# B3GNT3 N-acetyllactosaminide beta-1,3-N-acetylglucosaminyltransferase 3, Homo sapiens

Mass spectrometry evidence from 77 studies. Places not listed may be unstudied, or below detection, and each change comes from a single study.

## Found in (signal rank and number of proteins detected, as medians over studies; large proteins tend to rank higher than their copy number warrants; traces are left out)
- tear fluid | rank 1000 of 2400 (5 studies, 700 to 1700)
- amniotic fluid | rank 900 of 1700 (2 studies, 810 to 980)
- bronchoalveolar lavage fluid | rank 1600 of 4600 (1 study)
- patient-derived tumoroids | rank 2100 of 6600 (1 study)
- OE33 cells | rank 2100 of 5500 (1 study)
- jejunal enteroids | rank 2500 of 6700 (1 study)
- KM12 cells | rank 2500 of 6700 (1 study)
- MKN45 cells | rank 1500 of 2400 (1 study)
- colorectal adenoma | rank 2300 of 5200 (2 studies, 2200 to 2400)
- colorectal cancer organoids | rank 2700 of 6300 (2 studies, 2400 to 2900)
- exocrine pancreas parenchyma | rank 2700 of 5900 (1 study)
- jejunal enterocytes | rank 2800 of 6200 (1 study)
- intestinal organoid monolayers (Homo sapiens with microbial community) | rank 2900 of 6300 (1 study)
- EGI-1 cells | rank 2800 of 5800 (1 study)
- colon goblet cells | rank 3000 of 6800 (1 study)
- colon mucosa | rank 2600 of 4900 (1 study)
- liver metastasis | rank 3100 of 7000 (1 study)
- H441 cells | rank 3300 of 7700 (2 studies, 3200 to 3400)
- rectal cancer | rank 2500 of 4000 (1 study)
- skin organoid epidermis | rank 3400 of 7100 (1 study)
- HPAC cells | rank 3200 of 6100 (1 study)
- SW1463 cells | rank 3800 of 8600 (1 study)
- colon organoids | rank 3600 of 7500 (1 study)
- jejunal mucosa | rank 3400 of 6400 (1 study)
- AsPC-1 cells | rank 3500 of 6700 (1 study)
- transplanted colon organoids | rank 2900 of 4700 (1 study)
- colon | rank 2900 of 4400 (3 studies, 2800 to 4500)
- colorectal tumor | rank 3400 of 6100 (3 studies, 2800 to 3900)
- KM12C cells | rank 3700 of 6800 (1 study)
- trophoblast stem cells | rank 3000 of 4400 (1 study)
- Calu-3 cells | rank 4000 of 7400 (2 studies, 3100 to 4800)
- SW620 cells | rank 3900 of 6800 (1 study)
- MDA-MB-468 cells | rank 4900 of 11000 (1 study)
- Calu-3 cells (Homo sapiens with Severe acute respiratory syndrome coronavirus 2) | rank 4100 of 7500 (2 studies, 3100 to 5100)
- LS180 cells | rank 4900 of 11000 (1 study)
- pancreatic stroma | rank 3500 of 5300 (1 study)
- LS1034 cells | rank 4300 of 7900 (1 study)
- EBC-1 cells | rank 4200 of 7100 (1 study)
- LS174T cells | rank 3900 of 6000 (1 study)
- MCF7 cells | rank 5000 of 8900 (1 study)
- cancer cell lines | rank 4300 of 6600 (1 study)
- SU.86.86 cells | rank 4800 of 7900 (1 study)
- A431 cells | rank 4800 of 8000 (2 studies, 4700 to 5000)
- HT-29 cells | rank 5300 of 9400 (2 studies, 4900 to 5700)
- placenta barrier model | rank 4800 of 7200 (1 study)
- TT cells | rank 5200 of 8100 (1 study)
- BT-20 cells | rank 5600 of 8100 (1 study)
- SNU-C5 cells (Homo sapiens with Escherichia coli) | rank 6100 of 9100 (1 study)
- 1321N1 cells | rank 7500 of 11000 (1 study)

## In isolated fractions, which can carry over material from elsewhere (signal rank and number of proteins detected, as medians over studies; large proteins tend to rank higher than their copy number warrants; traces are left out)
- AsPC-1 cells, culture medium | rank 400 of 1300 (1 study)
- colorectal cancer organoids, culture medium | rank 910 of 3700 (1 study)
- bronchial epithelial cells, mucus | rank 970 of 4000 (1 study)
- nasal epithelial cells, mucus | rank 1000 of 4000 (1 study)
- LS1034 cells, culture medium | rank 1200 of 5700 (1 study)

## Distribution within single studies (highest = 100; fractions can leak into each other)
- pancreas cancer cell lines 100, upper aerodigestive tract cancer cell lines 85, large intestine cancer cell lines 84, stomach cancer cell lines 68, down to pleura cancer cell lines 7
- HCC1937 cells 100, SK-BR-3 cells 81, HCC1569 cells 72, HCC1954 cells 61, down to BT-549 cells 31
- BT-20 cells 100, HCC1143 cells 88, SUM149PT cells 58, HCC1419 cells 34, down to T47D cells 22
- MDA-MB-468 cells 100, HCC1937 cells 93, SUM185PE cells 65, HCC2157 cells 48, down to MDA-MB-453 cells 24
- HPAC cells 100, AsPC-1 cells 89, Panc 10.05 cells 28, SW1990 cells 21
- NCI-H1975 cells culture medium 100, NCI-H1437 cells culture medium 80, NCI-H23 cells culture medium 5

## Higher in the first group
- extracellular vesicles isolated from human amniotic fluid; term vs second trimester gestation: 2.6× (n=6)
- newly synthesized secreted proteins in culture medium of patient-derived colon organoids; microsatellite stable colorectal cancer vs healthy colon: 9.1× (n=3)
- human HCT116 cells with auxin-inducible degron-tagged UPF1; auxin-induced UPF1 depletion (24 h) vs DMSO: 1.9× (n=4)
- human HT29 colorectal cancer cells; PHD2 and GSTP1 double knockout vs control: 1.7× (n=3)

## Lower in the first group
- human 22Rv1 prostate cancer cells vs human RWPE-1 benign prostate epithelial cells; 22Rv1 prostate cancer cells vs benign RWPE-1 cells, both in MEM: quantified only in RWPE-1 MEM (n=3)
- human A431 epidermoid carcinoma cells; gefitinib (48 h) vs untreated, both with BCL6 siRNA: 1.5× (n=3)
- human A549 cells; influenza A virus infection (18 h) vs mock: quantified only in mock (n=3)
- human Calu-3 cells; SARS-CoV-2 infection (24 h) vs mock: 2.6× (n=3)
- conditioned medium of human DiFi colorectal cancer cells; 3D bioreactor vs 2D plate culture, exomeres: quantified only in Exomere 2D (n=3)
- conditioned medium of human DiFi colorectal cancer cells; 3D bioreactor vs 2D plate culture, supermeres: quantified only in Supermere 2D (n=3)
- human HCC827 lung adenocarcinoma cells; gefitinib-resistant HCC827/GR vs parental HCC827: quantified only in HCC827 parental (n=3)
- human LNCaP prostate cancer cells vs human RWPE-1 benign prostate epithelial cells; LNCaP prostate cancer cells vs benign RWPE-1 cells, both in MEM: quantified only in RWPE-1 MEM (n=3)
- early-stage non-small cell lung cancer tumours; large cell neuroendocrine carcinoma vs adenocarcinoma: 1.8× (n=10)
- serum-free culture medium of human MDA-MB-231 breast cancer cells; palbociclib (7 days) vs DMSO: 1.8× (n=3)
- human NCI-H1944 lung adenocarcinoma cells; IFN-γ (48 h) vs no IFN-γ, both with PTP4A1 siRNA: 1.4× (n=3)
- single human PC3 prostate cancer cells; cisplatin-induced drug-resistant cells vs parental: 1.6× (n=72)
- human SW1222 colorectal cancer cells; acidic pH 6.4 vs pH 7.4, both in hypoxia: 3.5× (n=3)

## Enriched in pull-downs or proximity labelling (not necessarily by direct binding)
- anti-HA pull-downs from human A549 cells constitutively expressing HA-tagged proteins; HA-calnexin pull-down vs HA tag alone, mock-infected: quantified only in CNX mock (n=4)
- StcE E447D mucin pull-downs from human Capan-2 pancreatic cancer cell lysate vs human Capan-2 pancreatic cancer cell lysate; StcE E447D pull-down vs unenriched lysate: 41× (n=3)

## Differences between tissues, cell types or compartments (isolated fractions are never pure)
- Homo sapiens A549 cells; late vs early endosomes, infected without amphotericin B: 1.9× lower (n=3)